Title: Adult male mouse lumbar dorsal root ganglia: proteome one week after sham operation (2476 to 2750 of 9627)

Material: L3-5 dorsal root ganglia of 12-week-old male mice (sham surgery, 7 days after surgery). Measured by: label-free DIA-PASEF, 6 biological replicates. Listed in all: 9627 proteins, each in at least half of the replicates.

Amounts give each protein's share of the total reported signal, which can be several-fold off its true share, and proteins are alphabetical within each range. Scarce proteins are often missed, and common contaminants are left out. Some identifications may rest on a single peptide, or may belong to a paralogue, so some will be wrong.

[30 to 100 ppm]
gene	protein
Aarsd1	Alanyl-tRNA editing protein Aarsd1
Abca9	ATP-binding cassette sub-family A member 9
Abcb6	ATP-binding cassette sub-family B member 6
Abhd14b	Putative protein-lysine deacylase ABHD14B
Abhd4	(Lyso)-N-acylphosphatidylethanolamine lipase
Acad8	Isobutyryl-CoA dehydrogenase, mitochondrial
Acox3	Peroxisomal acyl-coenzyme A oxidase 3
Acrbp	Acrosin-binding protein
Acsl3	Fatty acid CoA ligase Acsl3
Acsl4	Long-chain-fatty-acid--CoA ligase 4
Adgrv1/Ppl	Adhesion G-protein coupled receptor V1
Afm	Afamin
Agk	Acylglycerol kinase, mitochondrial
Agrn	Agrin
Ahcyl2	Putative adenosylhomocysteinase 3
Alad	Delta-aminolevulinic acid dehydratase
Alpl	Alkaline phosphatase, tissue-nonspecific isozyme
Ap3b1/Ap3b2	AP-3 complex subunit beta-1
Ap3m1	AP-3 complex subunit mu-1
Arfgef3	Brefeldin A-inhibited guanine nucleotide-exchange protein 3
Arih1	E3 ubiquitin-protein ligase ARIH1
Armc1	Armadillo repeat-containing protein 1
Arpc5l	Actin-related protein 2/3 complex subunit 5-like protein
Arpp19/Ensa	cAMP-regulated phosphoprotein 19
Arsa	Arylsulfatase A
Arsb	Arylsulfatase B
Asns	Asparagine synthetase [glutamine-hydrolyzing]
B3gat3	Galactosylgalactosylxylosylprotein 3-beta-glucuronosyltransferase 3
Bckdha	2-oxoisovalerate dehydrogenase subunit alpha, mitochondrial
Bcl2l13	Bcl-2-like protein 13
Bicd1/Bicd2	Protein bicaudal D homolog 1
Bphl	Serine hydrolase BPHL
Cand2	Cullin-associated NEDD8-dissociated protein 2
Ccdc124	Coiled-coil domain-containing protein 124
Cdk5rap3	CDK5 regulatory subunit-associated protein 3
Celf1	CUGBP Elav-like family member 1
Celf2	CUGBP Elav-like family member 2
Chmp1a	Charged multivesicular body protein 1a
Chmp1b1/Chmp1b2	Charged multivesicular body protein 1B1
Clpp	ATP-dependent Clp protease proteolytic subunit, mitochondrial
Cnpy4	Protein canopy homolog 4
Coasy	Bifunctional coenzyme A synthase
Cog3	Conserved oligomeric Golgi complex subunit 3
Cog7	Conserved oligomeric Golgi complex subunit 7
Col11a1/Col5a1	Collagen alpha-1(XI) chain
Colgalt1	Procollagen galactosyltransferase 1
Cops7a	COP9 signalosome complex subunit 7a
Cryz	Quinone oxidoreductase
Ctnna2	Catenin alpha-2
Ctnna3	Catenin alpha-3
Dcaf7	DDB1- and CUL4-associated factor 7
Dclk2	Serine/threonine-protein kinase DCLK2
Dctn6	Dynactin subunit 6
Dcun1d1	DCN1-like protein 1
Dguok	Deoxyguanosine kinase, mitochondrial
Dkc1	H/ACA ribonucleoprotein complex subunit DKC1
Dmxl2	DmX-like protein 2
Dnajb1	DnaJ homolog subfamily B member 1
Dnajc10	DnaJ homolog subfamily C member 10
Dnajc11	DnaJ homolog subfamily C member 11
Dnajc8	DnaJ homolog subfamily C member 8
Dock1	Dedicator of cytokinesis protein 1
Dpm1	Dolichol-phosphate mannosyltransferase subunit 1
Dut	Deoxyuridine 5'-triphosphate nucleotidohydrolase
Dysf	Dysferlin
Echdc2	Enoyl-CoA hydratase domain-containing protein 2, mitochondrial
Egln1	Egl nine homolog 1
Enah	Protein enabled homolog
Ephx2	Bifunctional epoxide hydrolase 2
Erlec1	Endoplasmic reticulum lectin 1
Exoc2	Exocyst complex component 2
Exoc4	Exocyst complex component 4
F2	Prothrombin
Faf1	FAS-associated factor 1
Far1	Fatty acyl-CoA reductase 1
Fbxo7	F-box only protein 7
Flii	Protein flightless-1 homolog
Fmnl1	Formin-like protein 1
Fn3krp	Ketosamine-3-kinase
Fnbp1l	Formin-binding protein 1-like
Fsd1l	FSD1-like protein
Fundc1	FUN14 domain-containing protein 1
Galk1	Galactokinase
Gba2	Non-lysosomal glucosylceramidase
Gda	Guanine deaminase
Gimap4	GTPase IMAP family member 4
Gle1	mRNA export factor GLE1
Gm2a	Ganglioside GM2 activator
Gnal	Guanine nucleotide-binding protein G(olf) subunit alpha
Gng3	Guanine nucleotide-binding protein G(I)/G(S)/G(O) subunit gamma-3
Gopc	Golgi-associated PDZ and coiled-coil motif-containing protein
Grhpr	Glyoxylate reductase/hydroxypyruvate reductase
Gsk3a/Gsk3b	Glycogen synthase kinase-3 alpha
Hepacam	Hepatic and glial cell adhesion molecule
Hid1	Protein HID1
Hint2	Adenosine 5'-monophosphoramidase HINT2
Hmcn2	Hemicentin-2
Hsd17b8	(3R)-3-hydroxyacyl-CoA dehydrogenase
Htra2	Serine protease HTRA2, mitochondrial
Iap	
Ide	Insulin-degrading enzyme
Ifit1	Antiviral innate immune response effector IFIT1
Impdh2	Inosine-5'-monophosphate dehydrogenase 2
Itsn2	Intersectin-2
Jup	Junction plakoglobin
Kank2	KN motif and ankyrin repeat domain-containing protein 2
Kansl1	KAT8 regulatory NSL complex subunit 1
Kcna1	Potassium voltage-gated channel subfamily A member 1
Kif3b/Kif3c	Kinesin-like protein KIF3B
Kirrel1	Kin of IRRE-like protein 1
Kpna4	Importin subunit alpha-3
Lamtor1	Ragulator complex protein LAMTOR1
Larp4	La-related protein 4
Lbr	Delta(14)-sterol reductase LBR
Lsmem1	Leucine-rich single-pass membrane protein 1
Lss	Lanosterol synthase
Lypla1	Acyl-protein thioesterase 1
Map3k4	Mitogen-activated protein kinase kinase kinase 4
Map7d1	MAP7 domain-containing protein 1
Mat1a/Mat2a	S-adenosylmethionine synthase isoform type-1
Mccc2	Methylcrotonoyl-CoA carboxylase beta chain, mitochondrial
Mcl1	Induced myeloid leukemia cell differentiation protein Mcl-1 homolog
Mdc1	Mediator of DNA damage checkpoint protein 1
Mfap4	Microfibril-associated glycoprotein 4
Mfap5	Microfibrillar-associated protein 5
Mia3	Transport and Golgi organization protein 1 homolog
Mien1	Migration and invasion enhancer 1
Mlip	Muscular LMNA-interacting protein
Mocos	Molybdenum cofactor sulfurase
Mrpl12	Large ribosomal subunit protein bL12m
Mrpl40	Large ribosomal subunit protein mL40
Mrpl51	Large ribosomal subunit protein mL51
Mrps27	Small ribosomal subunit protein mS27
Msi2	RNA-binding protein Musashi homolog 2
Msrb2	Methionine-R-sulfoxide reductase B2, mitochondrial
Mtmr9	Myotubularin-related protein 9
Mvk	Mevalonate kinase
Myg1	MYG1 exonuclease
Naaa	N-acylethanolamine-hydrolyzing acid amidase
Nek1	Serine/threonine-protein kinase Nek1
Neu1	Sialidase-1
Nfu1	NFU1 iron-sulfur cluster scaffold homolog, mitochondrial
Nit2	Omega-amidase NIT2
Nolc1	Nucleolar and coiled-body phosphoprotein 1
Npdc1	Neural proliferation differentiation and control protein 1
Nqo1	NAD(P)H dehydrogenase [quinone] 1
Nt5dc3	5'-nucleotidase domain-containing protein 3
Nub1	NEDD8 ultimate buster 1
Oga	Protein O-GlcNAcase
Ogt	UDP-N-acetylglucosamine--peptide N-acetylglucosaminyltransferase 110 kDa subunit
Olfml3	Olfactomedin-like protein 3
Ormdl2/Ormdl3	ORM1-like protein 2
Pcnp	PEST proteolytic signal-containing nuclear protein
Pdcd11	Protein RRP5 homolog
Pex5l	PEX5-related protein
Pfdn1	Prefoldin subunit 1
Pgm5	Phosphoglucomutase-like protein 5
Phka2	Phosphorylase b kinase regulatory subunit alpha, liver isoform
Phkg2	Phosphorylase b kinase gamma catalytic chain, liver/testis isoform
Phldb1	Pleckstrin homology-like domain family B member 1
Pi4ka	Phosphatidylinositol 4-kinase alpha
Pigs	GPI-anchor transamidase component PIGS
Pip4k2b	Phosphatidylinositol 5-phosphate 4-kinase type-2 beta
Pip4k2c	Phosphatidylinositol 5-phosphate 4-kinase type-2 gamma
Pip4p1	Type 1 phosphatidylinositol 4,5-bisphosphate 4-phosphatase
Pir	Pirin
Pirt	Phosphoinositide-interacting protein
Pitpnm2	Membrane-associated phosphatidylinositol transfer protein 2
Pitrm1	Presequence protease, mitochondrial
Pla2g7	Platelet-activating factor acetylhydrolase
Plaat3	Phospholipase A and acyltransferase 3
Plin4	Perilipin-4
Plpp3	Phospholipid phosphatase 3
Pmpca	Mitochondrial-processing peptidase subunit alpha
Pnpla8	Calcium-independent phospholipase A2-gamma
Ppm1g	Protein phosphatase 1G
Ppp1r12a	Protein phosphatase 1 regulatory subunit 12A
Ppp2r5c	Serine/threonine-protein phosphatase 2A 56 kDa regulatory subunit gamma isoform
Prkacb	cAMP-dependent protein kinase catalytic subunit beta
Prrc1	Protein PRRC1
Prrc2c	Protein PRRC2C
Psmd9	26S proteasome non-ATPase regulatory subunit 9
Psme4	Proteasome activator complex subunit 4
Ptdss1	Phosphatidylserine synthase 1
Ptges2	Prostaglandin E synthase 2
Pygl/Pygm	Glycogen phosphorylase, liver form
Pym1	Partner of Y14 and mago
Rab22a	Ras-related protein Rab-22A
Rab2b	Ras-related protein Rab-2B
Rab3d/Rap1a/Rap1b	Ras-related protein Rab-3D
Rab3gap2	Rab3 GTPase-activating protein non-catalytic subunit
Rab4a/Rab4b	Ras-related protein Rab-4A
Rabl3	Rab-like protein 3
Ranbp3	Ran-binding protein 3
Rbfox3	RNA binding protein fox-1 homolog 3
Rcc1	Regulator of chromosome condensation
Rdh11	Retinol dehydrogenase 11
Recql	ATP-dependent DNA helicase Q1
Reps1/Reps2	RalBP1-associated Eps domain-containing protein 1
Rfk	Riboflavin kinase
Rgcc	Regulator of cell cycle RGCC
Rhbdd1	Rhomboid-related protein 4
Rhob	Rho-related GTP-binding protein RhoB
Rhoc	Rho-related GTP-binding protein RhoC
Rmdn3	Regulator of microtubule dynamics protein 3
Rpa1	Replication protein A 70 kDa DNA-binding subunit
Sart3	Spliceosome associated factor 3, U4/U6 recycling protein
Sbf1	Myotubularin-related protein 5
Scpep1	Retinoid-inducible serine carboxypeptidase
Sdf2	Stromal cell-derived factor 2
Sdhc	Succinate dehydrogenase cytochrome b560 subunit, mitochondrial
Sec11c	Signal peptidase complex catalytic subunit SEC11C
Sec23b	Protein transport protein Sec23B
Sec63	Translocation protein SEC63 homolog
Sephs1	Selenide, water dikinase 1
Serinc5	Serine incorporator 5
Serpina3n	Serine protease inhibitor A3N
Serpinb1b	Leukocyte elastase inhibitor B
Serpind1	Heparin cofactor 2
Sf3a2	Splicing factor 3A subunit 2
Sf3a3	Splicing factor 3A subunit 3
Sf3b5	Splicing factor 3B subunit 5
Sh3kbp1	SH3 domain-containing kinase-binding protein 1
Sh3pxd2b	SH3 and PX domain-containing protein 2B
Shfl	Shiftless antiviral inhibitor of ribosomal frameshifting protein homolog
Slc25a10	Mitochondrial dicarboxylate carrier
Slc36a1	Proton-coupled amino acid transporter 1
Smap2	Stromal membrane-associated protein 2
Snrpb2	U2 small nuclear ribonucleoprotein B''
Spag9	C-Jun-amino-terminal kinase-interacting protein 4
Sqor	Sulfide:quinone oxidoreductase, mitochondrial
Srgap1/Srgap2	SLIT-ROBO Rho GTPase-activating protein 1
Srp9	Signal recognition particle 9 kDa protein
Sspn	Sarcospan
Stard10	START domain-containing protein 10
Stmn3	Stathmin-3
Stx2	Syntaxin-2
Stxbp3	Syntaxin-binding protein 3
Syn1	Synapsin-1
Syvn1	E3 ubiquitin-protein ligase synoviolin
Tbc1d17	TBC1 domain family member 17
Tcp11l1	T-complex protein 11-like protein 1
Tfrc	Transferrin receptor protein 1
Tigar	Fructose-2,6-bisphosphatase TIGAR
Tmed3	Transmembrane emp24 domain-containing protein 3
Tmtc3	Protein O-mannosyl-transferase TMTC3
Tnks1bp1	182 kDa tankyrase-1-binding protein
Top2a/Top2b	DNA topoisomerase 2-alpha
Tor1aip2	
Tra2a/Tra2b	Transformer-2 protein homolog alpha
Trnt1	CCA tRNA nucleotidyltransferase 1, mitochondrial
Tspan15	Tetraspanin-15
Tspan8	Tetraspanin-8
Tut7	Terminal uridylyltransferase 7
Txn2	Thioredoxin, mitochondrial
Txndc12	Thioredoxin domain-containing protein 12
Txnrd2	Thioredoxin reductase 2, mitochondrial
Uba3	NEDD8-activating enzyme E1 catalytic subunit
Ube2k	Ubiquitin-conjugating enzyme E2 K
Ube2v2	Ubiquitin-conjugating enzyme E2 variant 2
Uchl3	Ubiquitin carboxyl-terminal hydrolase isozyme L3
Ufl1	E3 UFM1-protein ligase 1
Ufm1	Ubiquitin-fold modifier 1
Vbp1	Prefoldin subunit 3
Vps18	Vacuolar protein sorting-associated protein 18 homolog
Vps33b	Vacuolar protein sorting-associated protein 33B
Vps41	Vacuolar protein sorting-associated protein 41 homolog
Vta1	Vacuolar protein sorting-associated protein VTA1 homolog
Vwf	von Willebrand factor
Washc5	WASH complex subunit 5
Wdfy1	WD repeat and FYVE domain-containing protein 1
Yme1l1	ATP-dependent zinc metalloprotease YME1L1
Zc2hc1a	Zinc finger C2HC domain-containing protein 1A
Znf787	Zinc finger protein 787
Zwint	Outer kinetochore KNL1 complex subunit ZWINT